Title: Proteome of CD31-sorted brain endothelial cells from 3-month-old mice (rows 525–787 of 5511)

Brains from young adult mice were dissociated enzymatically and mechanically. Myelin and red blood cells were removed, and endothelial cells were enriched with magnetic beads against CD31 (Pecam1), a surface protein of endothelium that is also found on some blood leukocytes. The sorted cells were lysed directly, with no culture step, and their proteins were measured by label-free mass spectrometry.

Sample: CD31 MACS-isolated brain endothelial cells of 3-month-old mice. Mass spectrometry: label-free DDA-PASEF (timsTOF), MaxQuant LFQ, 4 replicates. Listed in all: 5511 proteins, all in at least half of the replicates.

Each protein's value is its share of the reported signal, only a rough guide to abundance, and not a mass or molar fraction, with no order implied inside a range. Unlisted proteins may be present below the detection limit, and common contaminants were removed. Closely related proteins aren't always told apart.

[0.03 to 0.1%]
Abcg2 – Broad substrate specificity ATP-binding cassette transporter ABCG2
Acaa1a/Acaa1b – 3-ketoacyl-CoA thiolase A, peroxisomal
Acadm – Medium-chain specific acyl-CoA dehydrogenase, mitochondrial
Acadsb – Short/branched chain specific acyl-CoA dehydrogenase, mitochondrial
Acsl3 – Fatty acid CoA ligase Acsl3
Actr2 – Actin-related protein 2
Afg2a/Katnal2 – ATPase family gene 2 protein homolog A
Ahcyl2 – Putative adenosylhomocysteinase 3
Aifm1 – Apoptosis-inducing factor 1, mitochondrial
Ak4 – Adenylate kinase 4, mitochondrial
Akap12 – A-kinase anchor protein 12
Akr1b1 – Aldo-keto reductase family 1 member B1
Aldh4a1 – Delta-1-pyrroline-5-carboxylate dehydrogenase, mitochondrial
Anp32b – Acidic leucine-rich nuclear phosphoprotein 32 family member B
Anxa11 – Annexin A11
Anxa2 – Annexin A2
Anxa6 – Annexin A6
Anxa7 – Annexin A7
Ap2a2 – AP-2 complex subunit alpha-2
Ap2b1 – AP-2 complex subunit beta
Apmap – Adipocyte plasma membrane-associated protein
Arpc1b – Actin-related protein 2/3 complex subunit 1B
Asph – Aspartyl/asparaginyl beta-hydroxylase
Atl3 – Atlastin-3
Atp2a2 – Sarcoplasmic/endoplasmic reticulum calcium ATPase 2
Banf1 – Barrier-to-autointegration factor
C1qbp – Complement component 1 Q subcomponent-binding protein, mitochondrial
Cand1 – Cullin-associated NEDD8-dissociated protein 1
Capg – Macrophage-capping protein
Cavin3 – Caveolae-associated protein 3
Cbx1 – Chromobox protein homolog 1
Cct4 – T-complex protein 1 subunit delta
Cct5 – T-complex protein 1 subunit epsilon
Cd47 – Leukocyte surface antigen CD47
Cfl2 – Cofilin-2
Ckmt1 – Creatine kinase U-type, mitochondrial
Clic5 – Chloride intracellular channel protein 5
Cmpk2 – UMP-CMP kinase 2, mitochondrial
Cndp2 – Cytosolic non-specific dipeptidase
Copb2 – Coatomer subunit beta'
Cope – Coatomer subunit epsilon
Copg2 – Coatomer subunit gamma-2
Cox4i2 – Cytochrome c oxidase subunit 4 isoform 2, mitochondrial
Cpne1 – Copine-1
Cpt1a – Carnitine O-palmitoyltransferase 1, liver isoform
Cr1l – Complement component receptor 1-like protein
Ctsl – Procathepsin L
Cyp2d22 – Cytochrome P450
Dazap1 – DAZ-associated protein 1
Dctn2 – Dynactin subunit 2
Ddah1 – N(G),N(G)-dimethylarginine dimethylaminohydrolase 1
Ddah2 – Putative hydrolase DDAH2
Des – Desmin
Dnajb11 – DnaJ homolog subfamily B member 11
Dnpep – Aspartyl aminopeptidase
Dnttip2 – Deoxynucleotidyltransferase terminal-interacting protein 2
Dync1h1 – Cytoplasmic dynein 1 heavy chain 1
Dynll1 – Dynein light chain 1, cytoplasmic
Ech1 – Delta(3,5)-Delta(2,4)-dienoyl-CoA isomerase, mitochondrial
Eef1d – Elongation factor 1-delta
Eef1g – Elongation factor 1-gamma
Ehd4 – EH domain-containing protein 4
Elob – Elongin-B
Enpep – Glutamyl aminopeptidase
Enpp2 – Autotaxin
Erp29 – Endoplasmic reticulum resident protein 29
Erp44 – Endoplasmic reticulum resident protein 44
Ewsr1 – RNA-binding protein EWS
Fcgrt – IgG receptor FcRn large subunit p51
Fkbp1a – Peptidyl-prolyl cis-trans isomerase FKBP1A
Fus – RNA-binding protein FUS
Gdi1 – Rab GDP dissociation inhibitor alpha
Ggt5 – Glutathione hydrolase 5 proenzyme
Glod4 – Glyoxalase domain-containing protein 4
Gltp – Glycolipid transfer protein
Gna11 – Guanine nucleotide-binding protein subunit alpha-11
Gng12 – Guanine nucleotide-binding protein G(I)/G(S)/G(O) subunit gamma-12
Gns – N-acetylglucosamine-6-sulfatase
Gstm7 – Glutathione S-transferase Mu 7
H1-1 – Histone H1.1
Hexb – Beta-hexosaminidase subunit beta
Hibadh – 3-hydroxyisobutyrate dehydrogenase, mitochondrial
Hmga1 – High mobility group protein HMG-I/HMG-Y
Hnrnpa0 – Heterogeneous nuclear ribonucleoprotein A0
Hnrnph1 – Heterogeneous nuclear ribonucleoprotein H
Hnrnph2 – Heterogeneous nuclear ribonucleoprotein H2
Hnrnpul2 – Heterogeneous nuclear ribonucleoprotein U-like protein 2
Hprt1 – Hypoxanthine-guanine phosphoribosyltransferase
Hsd17b12 – Very-long-chain 3-oxoacyl-CoA reductase
Hsd17b4 – Peroxisomal multifunctional enzyme type 2
Hspa4 – Heat shock 70 kDa protein 4
Hyou1 – Hypoxia up-regulated protein 1
Iars2 – Isoleucine--tRNA ligase, mitochondrial
Isyna1 – Inositol-3-phosphate synthase 1
Ivd – Isovaleryl-CoA dehydrogenase, mitochondrial
Jcad – Junctional cadherin 5-associated protein
Kif5b – Kinesin-1 heavy chain
Lamb2 – Laminin subunit beta-2
Lamc1 – Laminin subunit gamma-1
Lamp1 – Lysosome-associated membrane glycoprotein 1
Letm1 – Mitochondrial proton/calcium exchanger protein
Lman1 – Protein ERGIC-53
Lonp1 – Lon protease homolog, mitochondrial
Lrrc59 – Leucine-rich repeat-containing protein 59
Lta4h – Leukotriene A-4 hydrolase
Mapk3 – Mitogen-activated protein kinase 3
Mapre1 – Microtubule-associated protein RP/EB family member 1
Mtarc2 – Mitochondrial amidoxime reducing component 2
Mtch2 – Mitochondrial carrier homolog 2
Mtpn – Myotrophin
Myl12b – Myosin regulatory light chain 12B
Naca – Nascent polypeptide-associated complex subunit alpha, muscle-specific form
Naga – Alpha-N-acetylgalactosaminidase
Ndufa2 – NADH dehydrogenase [ubiquinone] 1 alpha subcomplex subunit 2
Ndufb1 – NADH dehydrogenase [ubiquinone] 1 beta subcomplex subunit 1
Ndufb7 – NADH dehydrogenase [ubiquinone] 1 beta subcomplex subunit 7
Ndufb8 – NADH dehydrogenase [ubiquinone] 1 beta subcomplex subunit 8, mitochondrial
Ndufc2 – NADH dehydrogenase [ubiquinone] 1 subunit C2
Ndufs4 – NADH dehydrogenase [ubiquinone] iron-sulfur protein 4, mitochondrial
Ndufs6 – NADH dehydrogenase [ubiquinone] iron-sulfur protein 6, mitochondrial
Ndufs7 – NADH dehydrogenase [ubiquinone] iron-sulfur protein 7, mitochondrial
Nipsnap2 – Protein NipSnap homolog 2
Nop56 – Nucleolar protein 56
Nop9 – Nucleolar protein 9
Nos3 – Nitric oxide synthase 3
Nutf2 – Nuclear transport factor 2
Oat – Ornithine aminotransferase, mitochondrial
Ocln – Occludin
Ostf1 – Osteoclast-stimulating factor 1
Pakap – PALM2-AKAP2 fusion protein
Palmd – Palmdelphin
Pcca – Propionyl-CoA carboxylase alpha chain, mitochondrial
Pccb – Propionyl-CoA carboxylase beta chain, mitochondrial
Pcp4l1 – Purkinje cell protein 4-like protein 1
Pdlim5 – PDZ and LIM domain protein 5
Pfkl – ATP-dependent 6-phosphofructokinase, liver type
Phb2 – Prohibitin-2
Pitpna – Phosphatidylinositol transfer protein alpha isoform
Pnp – Purine nucleoside phosphorylase
Pon3 – Serum paraoxonase/lactonase 3
Por – NADPH--cytochrome P450 reductase
Prkar1a – cAMP-dependent protein kinase type I-alpha regulatory subunit
Prpf19 – Pre-mRNA-processing factor 19
Psmb4 – Proteasome subunit beta type-4
Purb – Transcriptional regulator protein Pur-beta
Pxn – Paxillin
Rab1b – Ras-related protein Rab-1B
Rab2a – Ras-related protein Rab-2A
Rack1 – Small ribosomal subunit protein RACK1
Rap2c – Ras-related protein Rap-2c
Rbp1 – Retinol-binding protein 1
Rnh1 – Ribonuclease inhibitor
Rpl22 – Large ribosomal subunit protein eL22
Rpl24 – Large ribosomal subunit protein eL24
Rpl26 – Large ribosomal subunit protein uL24
Rpl27 – Large ribosomal subunit protein eL27
Rpl35 – Large ribosomal subunit protein uL29
Rps11 – Small ribosomal subunit protein uS17
Rps12 – Small ribosomal subunit protein eS12
Rps14 – Small ribosomal subunit protein uS11
Rps15 – Small ribosomal subunit protein uS19
Rps15a – Small ribosomal subunit protein uS8
Rps2 – Small ribosomal subunit protein uS5
Rps20 – Small ribosomal subunit protein uS10
Rps24 – Small ribosomal subunit protein eS24
Rps25 – Small ribosomal subunit protein eS25
Rps28 – Small ribosomal subunit protein eS28
Rras – Ras-related protein R-Ras
Rtn3 – Reticulon-3
Rtn4 – Reticulon-4
Sacm1l – Phosphatidylinositol-3-phosphatase SAC1
Samhd1 – Deoxynucleoside triphosphate triphosphohydrolase SAMHD1
Septin9 – Septin-9
Serpinb9 – Leukocyte elastase inhibitor
Set – Protein SET
Sh3bgrl3 – SH3 domain-binding glutamic acid-rich-like protein 3
Slc25a11 – Mitochondrial 2-oxoglutarate/malate carrier protein
Slc4a10 – Sodium-driven chloride bicarbonate exchanger
Slc4a2 – Anion exchange protein 2
Slc7a1 – High affinity cationic amino acid transporter 1
Snap25 – Synaptosomal-associated protein 25
Snrpd3 – Small nuclear ribonucleoprotein Sm D3
Sparc – SPARC
Ssb – Lupus La protein homolog
Ssu72 – RNA polymerase II subunit A C-terminal domain phosphatase SSU72
Stk11 – Serine/threonine-protein kinase STK11
Stom – Stomatin
Suclg2 – Succinate--CoA ligase [GDP-forming] subunit beta, mitochondrial
Surf4 – Surfeit locus protein 4
Tdrp – Testis development-related protein
Tf – Serotransferrin
Timm13 – Mitochondrial import inner membrane translocase subunit Tim13
Tm9sf2 – Transmembrane 9 superfamily member 2
Tmed2 – Transmembrane emp24 domain-containing protein 2
Tmed9 – Transmembrane emp24 domain-containing protein 9
Tmsb10 – Thymosin beta-10
Tpd52 – Tumor protein D52
Tpr – Nucleoprotein TPR
Tpt1 – Translationally-controlled tumor protein
Trim28 – Transcription intermediary factor 1-beta
U2af2 – Splicing factor U2AF 65 kDa subunit
Ubl7 – Ubiquitin-like protein 7
Uchl1 – Ubiquitin carboxyl-terminal hydrolase isozyme L1
Uggt1 – UDP-glucose:glycoprotein glucosyltransferase 1
Uqcrq – Cytochrome b-c1 complex subunit 8
Usp5 – Ubiquitin carboxyl-terminal hydrolase 5
Vamp2 – Vesicle-associated membrane protein 2
Vapa – Vesicle-associated membrane protein-associated protein A
Vat1l – Synaptic vesicle membrane protein VAT-1 homolog-like
Wdr19 – WD repeat-containing protein 19
Ybx1 – Y-box-binding protein 1

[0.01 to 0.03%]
Acsf2 – Medium-chain acyl-CoA ligase ACSF2, mitochondrial
Add1 – Alpha-adducin
Alb – Albumin
Atp2b3 – Calcium-transporting ATPase
Atp6v1a – V-type proton ATPase catalytic subunit A
Camp – Cathelicidin antimicrobial peptide
Capns1 – Calpain small subunit 1
Ccny – Cyclin-Y
Cct6a – T-complex protein 1 subunit zeta
Chchd3 – MICOS complex subunit Mic19
Chchd6 – MICOS complex subunit Mic25
Cnn3 – Calponin-3
Coro1b – Coronin-1B
Cryab – Alpha-crystallin B chain
Ctnnd1 – Catenin delta-1
Ehd1 – EH domain-containing protein 1
Fmo1 – Flavin-containing monooxygenase 1
Fundc2 – FUN14 domain-containing protein 2
Glyr1 – Cytokine-like nuclear factor N-PAC
Gmfb – Glia maturation factor beta
Hnrnpr – Heterogeneous nuclear ribonucleoprotein Q
Icam1 – Intercellular adhesion molecule 1
Idh1 – Isocitrate dehydrogenase [NADP] cytoplasmic
Itga7 – Integrin alpha-7
Kpnb1 – Importin subunit beta-1
Krt8 – Keratin, type II cytoskeletal 8
Lpcat3 – Lysophospholipid acyltransferase 5
Manf – Mesencephalic astrocyte-derived neurotrophic factor
Mcee – Methylmalonyl-CoA epimerase, mitochondrial
Micos13 – MICOS complex subunit MIC13
Mt3 – Metallothionein-3
Myh14 – Myosin-14
Myo1c – Unconventional myosin-Ic
Nherf1 – Na(+)/H(+) exchange regulatory cofactor NHE-RF1
Pak2 – Serine/threonine-protein kinase PAK 2
Pgrmc2 – Membrane-associated progesterone receptor component 2
Ppm1f – Protein phosphatase 1F
Psmc6 – 26S proteasome regulatory subunit 10B
Pygb – Glycogen phosphorylase, brain form
Rab11b – Ras-related protein Rab-11B
Rpl37a – Large ribosomal subunit protein eL43
Rrbp1 – Ribosome-binding protein 1
Sec61g – Protein transport protein Sec61 subunit gamma
Sf3b3 – Splicing factor 3B subunit 3
Sfxn1 – Sideroflexin-1
Smc1a – Structural maintenance of chromosomes protein 1A
Stx7 – Syntaxin-7
Tmem201 – Transmembrane protein 201
Tomm22 – Mitochondrial import receptor subunit TOM22 homolog
Ube2l3 – Ubiquitin-conjugating enzyme E2 L3
Vps35 – Vacuolar protein sorting-associated protein 35
Vwa5a – von Willebrand factor A domain-containing protein 5A